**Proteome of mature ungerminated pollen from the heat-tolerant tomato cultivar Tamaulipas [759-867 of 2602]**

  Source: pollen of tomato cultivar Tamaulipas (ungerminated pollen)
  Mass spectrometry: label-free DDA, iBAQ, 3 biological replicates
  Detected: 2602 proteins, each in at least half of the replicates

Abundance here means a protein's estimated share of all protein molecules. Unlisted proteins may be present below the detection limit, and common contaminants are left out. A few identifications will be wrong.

759. K4DA01 (Solyc11g068430.3.1 Ferredoxin (AHRD V3.3 *** K4DA01_SOLLC)) | 0.014%
760. PFK (Solyc12g095880.2.1 ATP-dependent 6-phosphofructokinase (AHRD V3.3 *** A0A2G2VI14_CAPBA)) from Capsicum baccatum | 0.014%
761. B6TBG8 (Solyc01g111710.5.1 26S proteasome non-ATPase regulatory subunit 3 (AHRD V3.11 *** tr) from Zea mays | 0.014%
762. Q8LBA4 (Solyc12g014050.2.1 Zinc-binding dehydrogenase, putative (AHRD V3.3 *** Q8LBA4_ARATH)) from Arabidopsis thaliana | 0.014%
763. At2g02400 (Solyc01g102730.3.1 NAD(P)-binding Rossmann-fold superfamily protein (AHRD V3.3 *** Q9ZVQ2_ARATH)) from Arabidopsis thaliana | 0.014%
764. Solyc04g076140.3.1RhoGTPase-activatingpr (Solyc04g076140.3.1 Rho GTPase-activating protein RE.1) | 0.014%
765. CYS6 (Solyc01g009020.5.1 Cysteine proteinase inhibitor (AHRD V3.11 *** tr) from Nicotiana tabacum | 0.014%
766. At3g56080 (Solyc06g051000.2.1 S-adenosyl-L-methionine-dependent methyltransferases superfamily protein (AHRD V3.3 *** A0A1I9LPV2_ARATH)) from Arabidopsis thaliana | 0.014%
767. At3g07030 (Solyc09g091590.3.1 Alba DNA/RNA-binding protein (AHRD V3.3 *-* A0A1I9LSC0_ARATH)) from Arabidopsis thaliana | 0.014%
768. T459_03034 (Solyc01g073650.3.1 Serine/threonine-protein phosphatase (AHRD V3.3 *** A0A1U8EGY9_CAPAN)) from Capsicum annuum | 0.014%
769. A0A2G3AXE7 (Solyc12g049420.2.1 25.3 kDa vesicle transport protein (AHRD V3.3 *** A0A2G3AXE7_CAPCH)) | 0.014%
770. T459_03147 (Solyc01g088370.3.1 Eukaryotic translation initiation factor 3 subunit B (AHRD V3.3 *** A0A1U8E9Z5_CAPAN)) from Capsicum annuum | 0.014%
771. Solyc07g065840.2.1molecularchaperoneHsp9 (Solyc07g065840.2.1 molecular chaperone Hsp90-2) | 0.014%
772. T459_22552 (Solyc09g008410.3.1 Peptidyl-prolyl cis-trans isomerase (AHRD V3.3 *** A0A1U8E6E6_CAPAN)) from Capsicum annuum | 0.014%
773. A0A1U8GN15 (Solyc11g011440.1.1 aspartic proteinase PCS1-like (AHRD V3.3 *** A0A1U8GN15_CAPAN)) | 0.014%
774. NTF2 (Nuclear transport factor 2) from Arabidopsis thaliana | 0.014%
775. CQW23_04967 (Solyc02g083710.3.1 26S proteasome non-ATPase regulatory subunit 4-like protein (AHRD V3.3 *** A0A2G2XGK6_CAPBA)) from Capsicum baccatum | 0.014%
776. L195_g042919 (Solyc03g080160.4.1 Nascent polypeptide-associated complex subunit alpha-like protein (AHRD V3.11 *** tr) from Trifolium pratense | 0.014%
777. BVC80_1289g112 (Solyc11g006420.2.1 Pyrimidine 5-nucleotidase (AHRD V3.3 *** A0A200Q9M8_9MAGN)) from Macleaya cordata | 0.014%
778. Solyc07g015970.3.1Mitochondrialimportrec (Solyc07g015970.3.1 Mitochondrial import receptor subunit TOM7.1) | 0.014%
779. CFOL_v3_30910 (Solyc02g091830.3.1 Phosphotransferase (AHRD V3.3 *** A0A1Q3D4W8_CEPFO)) from Cephalotus follicularis | 0.014%
780. LOC108997259 (Solyc04g047720.4.1 ER membrane protein complex subunit 10 (AHRD V3.3 *** A0A2I4FBG3_9ROSI)) from Juglans regia | 0.014%
781. CTI12_AA066230 (Solyc02g024020.3.1 Calcium-dependent ARF-type GTPase activating protein family (AHRD V3.3 *** A0A2U1Q799_ARTAN)) from Artemisia annua | 0.013%
782. A0A2I4E4T7 (Solyc10g074880.3.1 protein RETICULATA-RELATED 3, chloroplastic-like (AHRD V3.3 *** A0A2I4E4T7_9ROSI)) from Juglans regia | 0.013%
783. T459_31356 (Solyc12g099660.2.1 Glucosidase 2 subunit beta (AHRD V3.3 *-* A0A2G2YBK1_CAPAN)) from Capsicum annuum | 0.013%
784. A0A2U1PWK4 (Solyc10g079910.2.1 Nucleotide-sugar transporter family protein (AHRD V3.3 *** A0A2U1PWK4_ARTAN)) from Artemisia annua | 0.013%
785. CTI12_AA311360 (Solyc01g091410.3.1 Alpha/beta-Hydrolases superfamily protein (AHRD V3.3 *** A0A2U1N3W1_ARTAN)) from Artemisia annua | 0.013%
786. LC_TR11359_c0_g1_i1_g.39964 (Solyc07g008340.4.1 ABC transporter E family member 2 (AHRD V3.3 *** A0A1J3F317_NOCCA)) from Noccaea caerulescens | 0.013%
787. A0A2G3CAN0 (Solyc06g074850.3.1 Carboxypeptidase (AHRD V3.3 *** A0A2G3CAN0_CAPCH)) | 0.013%
788. Solyc03g119040.3.1LeArcA2proteincontaini (Solyc03g119040.3.1 LeArcA2 protein containing 7 WD40 repeats) | 0.013%
789. CQW23_06556 (Solyc12g008360.2.1 Dolichyl-diphosphooligosaccharide--protein glycosyltransferase subunit STT3A (AHRD V3.3 *** A0A2G2X3M2_CAPBA)) from Capsicum baccatum | 0.013%
790. T459_29444 (Solyc11g008280.3.1 Carboxypeptidase (AHRD V3.3 *** A0A1U8EV97_CAPAN)) from Capsicum annuum | 0.013%
791. Solyc01g080930.4.13-hydroxyisobutyryl-Co (Solyc01g080930.4.1 3-hydroxyisobutyryl-CoA hydrolase.1) | 0.013%
792. T459_24152 (Solyc12g006820.1.1 3-ketoacyl-CoA synthase (AHRD V3.3 *** A0A1U8E9S6_CAPAN)) from Capsicum annuum | 0.013%
793. CYSKP (Solyc08g014340.3.1 Cysteine synthase (AHRD V3.3 *** S6A7M4_NICAT)) from Nicotiana attenuata | 0.013%
794. K4CZ56 (Solyc10g024370.3.1 Phospholipase D (AHRD V3.3 *** K4CZ56_SOLLC)) | 0.013%
795. Solyc11g072690.2.1LES2949023-desoxy-D-ma (Solyc11g072690.2.1 LES294902 3-desoxy-D-manno octulosonic acid-8-phosphate synthase) | 0.013%
796. A0A1U8H4Z2 (Solyc06g062840.4.1 Threonine synthase, chloroplastic (AHRD V3.3 *** A0A1U8H4Z2_CAPAN)) from Capsicum annuum | 0.013%
797. T459_04894 (Solyc02g068450.3.1 V-type proton ATPase subunit F (AHRD V3.3 *** A0A1U8FKD8_CAPAN)) from Capsicum annuum | 0.013%
798. APY1 (Solyc12g096560.2.1 Apyrase-like protein (AHRD V3.3 *** A0MWC2_TOBAC)) from Nicotiana tabacum | 0.013%
799. Solyc05g051390.3.1Kinase-interactingprot (Solyc05g051390.3.1 Kinase-interacting protein.1) | 0.013%
800. BVC80_8687g9 (Solyc10g008140.3.1 Prohibitin (AHRD V3.3 *** A0A200QL97_9MAGN)) from Macleaya cordata | 0.013%
801. T459_28675 (Solyc11g069050.2.1 4-coumarate--CoA ligase-like 7 (AHRD V3.3 *** A0A1U8ELY2_CAPAN)) from Capsicum annuum | 0.013%
802. A0A2G3BQA7 (Solyc08g005410.3.1 Protein ENHANCED DISEASE RESISTANCE 2-like (AHRD V3.3 *** A0A2G3BQA7_CAPCH)) | 0.013%
803. Solyc05g010290.3.1triggerfactor(AHRDV3.3 (Solyc05g010290.3.1 trigger factor (AHRD V3.3 *** AT3G25545.1)) | 0.013%
804. A0A2G3CWH4 (Solyc03g025610.3.1 Tripeptidyl-peptidase 2 (AHRD V3.3 *-* A0A2G3CWH4_CAPCH)) | 0.013%
805. CTI12_AA401910 (Solyc09g090700.1.1 Succinate semialdehyde dehydrogenase (AHRD V3.3 *** A0A2U1MA81_ARTAN)) from Artemisia annua | 0.013%
806. A0A2I4G6J6 (Solyc11g068670.2.1 Nicalin (AHRD V3.3 *** A0A2I4G6J6_9ROSI)) | 0.013%
807. LOC109005038 (Solyc08g014580.4.1 type I inositol polyphosphate 5-phosphatase 12-like (AHRD V3.3 *** A0A2I4G632_9ROSI)) from Juglans regia | 0.012%
808. Solyc02g062970.3.1Xaa-Proaminopeptidase2 (Solyc02g062970.3.1 Xaa-Pro aminopeptidase 2) | 0.012%
809. AK-HSDH (Solyc11g040390.2.1 Aspartokinase-homoserine dehydrogenase (AHRD V3.3 *** O65027_SOYBN)) from Glycine max | 0.012%
810. Solyc03g006860.3.1fructokinase (Solyc03g006860.3.1 fructokinase) | 0.012%
811. Solyc04g009200.3.1glutamate1-semialdehyd (Solyc04g009200.3.1 glutamate 1-semialdehyde 2,1-aminomutase) | 0.012%
812. LOC108980351 (Solyc04g081740.3.1 prostaglandin E synthase 2-like (AHRD V3.3 *** A0A2I4DI11_9ROSI)) from Juglans regia | 0.012%
813. Solyc06g005160.4.1cytosolicascorbatepero (Solyc06g005160.4.1 cytosolic ascorbate peroxidase 1) | 0.012%
814. BVC80_9031g24 (Solyc09g098280.3.1 Eukaryotic translation initiation factor 3 subunit H (AHRD V3.3 *** A0A200R8Q3_9MAGN)) from Macleaya cordata | 0.012%
815. Solyc05g015497.1.1Glucuronoxylan4-O-meth (Solyc05g015497.1.1 Glucuronoxylan 4-O-methyltransferase.1) | 0.012%
816. CTI12_AA092800 (Solyc06g066730.3.1 Coatomer subunit beta (AHRD V3.3 *** A0A2U1PZP9_ARTAN)) from Artemisia annua | 0.012%
817. Solyc02g084920.3.1fruit-specificproteinT (Solyc02g084920.3.1 fruit-specific protein TOM2A11) | 0.012%
818. T459_27233 (Solyc05g013130.3.1 Transmembrane emp24 domain-containing protein p24delta9 (AHRD V3.3 *** A0A2G2YDC2_CAPAN)) from Capsicum annuum | 0.012%
819. T459_16904 (Solyc06g060600.3.1 Trehalose 6-phosphate phosphatase (AHRD V3.3 *** A0A1U8H254_CAPAN)) from Capsicum annuum | 0.012%
820. TCM_004834 (Solyc06g009530.3.1 Carbohydrate-binding-like fold (AHRD V3.3 *** A0A061DSB9_THECC)) from Theobroma cacao | 0.012%
821. Solyc09g011310.3.1PR.1 (Solyc09g011310.3.1 PR.1) | 0.012%
822. BVC80_901g38 (Solyc08g062190.3.1 Carbon-nitrogen hydrolase (AHRD V3.3 *** A0A200QEN6_9MAGN)) from Macleaya cordata | 0.012%
823. LOC102601607 (Solyc12g009800.3.1 Purple acid phosphatase (AHRD V3.3 *** M1AD80_SOLTU)) from Solanum lycopersicum | 0.012%
824. A0A2G3CC56 (Solyc06g083800.4.1 CRIB domain-containing protein RIC6 (AHRD V3.3 *** A0A2G3CC56_CAPCH)) | 0.012%
825. A0A2G3DD77 (Solyc07g008720.4.1 Nascent polypeptide-associated complex subunit beta (AHRD V3.3 *** A0A2G3DD77_CAPCH)) | 0.012%
826. T459_30025 (Solyc11g005220.2.1 AP complex subunit sigma (AHRD V3.3 *** A0A2G2Y783_CAPAN)) from Capsicum annuum | 0.012%
827. LOC108990265 (Solyc02g070790.3.1 3-oxoacyl-[acyl-carrier-protein] synthase (AHRD V3.3 *** A0A2I4EJY8_9ROSI)) from Juglans regia | 0.012%
828. EIF6 (Solyc02g038803.2.1 Eukaryotic translation initiation factor 6 (AHRD V3.11 *** tr) from Capsicum annuum | 0.012%
829. T459_19249 (Solyc07g008350.3.1 Mitochondrial outer membrane protein porin 4 (AHRD V3.3 *** A0A2G2Z131_CAPAN)) from Capsicum annuum | 0.012%
830. T459_18284 (Solyc06g076450.3.1 Ras-related protein RABA2c (AHRD V3.3 *** A0A1U8H2Q8_CAPAN)) from Capsicum annuum | 0.012%
831. A0A2G3DEI1 (Solyc01g034020.3.1 Serine/threonine-protein phosphatase (AHRD V3.3 *** A0A2G3DEI1_CAPCH)) | 0.012%
832. LC_TR6631_c0_g1_i1_g.22369 (Solyc02g082220.3.1 Protein transport protein Sec24-like (AHRD V3.3 *** A0A1J3HPV9_NOCCA)) from Noccaea caerulescens | 0.012%
833. PGM (Solyc04g076830.4.1 Phosphoglycerate mutase-like protein (AHRD V3.3 *** Q8LGT8_SOYBN)) from Glycine max | 0.011%
834. K4B1W6 (Solyc01g103910.1.1 Phospholipase D (AHRD V3.3 *** K4B1W6_SOLLC)) | 0.011%
835. CTI12_AA267930 (Solyc06g084210.3.1 Sec24-like transport protein (AHRD V3.3 *** A0A2U1NGT5_ARTAN)) from Artemisia annua | 0.011%
836. BVC80_8783g9 (Solyc05g051320.2.1 Per1-like (AHRD V3.3 *** A0A200PW77_9MAGN)) from Macleaya cordata | 0.011%
837. BVC80_989g15 (Solyc10g074620.3.1 Cellulose synthase (AHRD V3.3 *** A0A200PS93_9MAGN)) from Macleaya cordata | 0.011%
838. Solyc07g053260.3.1tft9 (Solyc07g053260.3.1 tft9) | 0.011%
839. T459_17119 (Solyc06g065950.4.1 Vesicle-associated membrane protein (AHRD V3.3 *** A0A1U8GUV8_CAPAN)) from Capsicum annuum | 0.011%
840. T459_03385 (Solyc01g007150.3.1 Coatomer subunit beta (AHRD V3.3 *** A0A1U8EGF1_CAPAN)) from Capsicum annuum | 0.011%
841. T459_17651 (Solyc06g069530.3.1 Biotin carboxyl carrier protein of acetyl-CoA carboxylase (AHRD V3.3 *** A0A1U8FI08_CAPAN)) from Capsicum annuum | 0.011%
842. Solyc07g007600.3.1vacuolar-typeH+-pyroph (Solyc07g007600.3.1 vacuolar-type H+-pyrophosphatase) | 0.011%
843. B6T3H3 (Solyc01g109850.3.1 Diaminopimelate decarboxylase (AHRD V3.3 *** B6T3H3_MAIZE)) from Zea mays | 0.011%
844. COQ9 (Solyc07g042150.3.1 Ubiquinone biosynthesis COQ9-like protein (AHRD V3.3 *** F4IE14_ARATH)) from Arabidopsis thaliana | 0.011%
845. LOC_Os12g14070 (Solyc01g103450.3.1 70 kDa heat shock protein (AHRD V3.3 *** Q2QV45_ORYSJ)) from Oryza sativa | 0.011%
846. A0A2G3CBM0 (Solyc06g076150.3.1 Eukaryotic translation initiation factor 3 subunit C (AHRD V3.3 *** A0A2G3CBM0_CAPCH)) | 0.011%
847. Solyc02g080180.1.1Oligosaccharyltransfer (Solyc02g080180.1.1 Oligosaccharyltransferase complex/magnesium transporter family protein (AHRD V3.3 *** AT1G61790.2)) | 0.011%
848. T459_06843 (Solyc02g086610.4.1 Isocitrate dehydrogenase) from Capsicum annuum | 0.011%
849. LOC109705638 (Solyc06g007250.4.1 Plant intracellular Ras-group-related LRR protein 8 (AHRD V3.3 *** A0A199VAW6_ANACO)) from Ananas comosus | 0.011%
850. Solyc04g055170.3.1annexinp35 (Solyc04g055170.3.1 annexin p35) | 0.011%
851. CTI12_AA529650 (Solyc03g006870.3.1 Phosphoglucomutase protein (AHRD V3.3 *** A0A2U1KZG8_ARTAN)) from Artemisia annua | 0.011%
852. Solyc06g072380.3.13 (Solyc06g072380.3.1 3,4-dihydroxy-2-butanone kinase) | 0.011%
853. Solyc08g078000.3.1Vesicle-associatedprot (Solyc08g078000.3.1 Vesicle-associated protein 2.1) | 0.011%
854. A0A2G3CN64 (Solyc04g072043.1.1 Polyadenylate-binding protein (AHRD V3.3 *** A0A2G3CN64_CAPCH)) | 0.011%
855. Solyc07g042250.3.1chaperonin.1 (Solyc07g042250.3.1 chaperonin .1) | 0.011%
856. Solyc02g086820.3.1chloroplastcarbonicanh (Solyc02g086820.3.1 chloroplast carbonic anhydrase) | 0.011%
857. CQW23_13236 (Solyc05g053830.3.1 Protein transport protein SEC23 (AHRD V3.3 *** A0A2G2WUU4_CAPBA)) from Capsicum baccatum | 0.011%
858. T459_24918 (Solyc10g008640.3.1 Diacylglycerol kinase (AHRD V3.3 *** A0A2G2YJ92_CAPAN)) from Capsicum annuum | 0.011%
859. CQW23_08633 (Solyc04g009310.5.1 ATP-dependent Clp protease proteolytic subunit (AHRD V3.11 *** tr) from Capsicum baccatum | 0.011%
860. A0A2G3B119 (Solyc04g009650.5.1 Diphosphomevalonate decarboxylase (AHRD V3.11 *-* tr) | 0.011%
861. A0A1Y1HUA2 (Solyc09g075150.3.1 60S ribosomal protein L22 (AHRD V3.3 *** A0A1Y1HUA2_KLENI)) from Klebsormidium nitens | 0.011%
862. CTI12_AA097210 (Solyc11g008070.1.1 Hyccin (AHRD V3.3 *** A0A2U1PKY1_ARTAN)) from Artemisia annua | 0.011%
863. T459_02356 (Solyc01g066690.3.1 Eukaryotic translation initiation factor 2 subunit 3 (AHRD V3.3 *** A0A1U8HGG1_CAPAN)) from Capsicum annuum | 0.011%
864. L195_g001904 (Solyc08g059750.4.1 P-loop containing nucleoside triphosphate hydrolases superfamily protein (AHRD V3.11 *** tr) from Trifolium pratense | 0.011%
865. CEY00_Acc06983 (Solyc01g108310.4.1 La-related protein like (AHRD V3.3 *** A0A2R6RH75_ACTCH)) from Actinidia chinensis | 0.011%
866. A0A0K9R5X9 (Solyc07g017860.3.1 Acetyl-coenzyme A synthetase (AHRD V3.3 *** A0A0K9R5X9_SPIOL)) | 0.011%
867. Solyc01g008550.4.1phenylacetaldehyderedu (Solyc01g008550.4.1 phenylacetaldehyde reductase 2) | 0.011%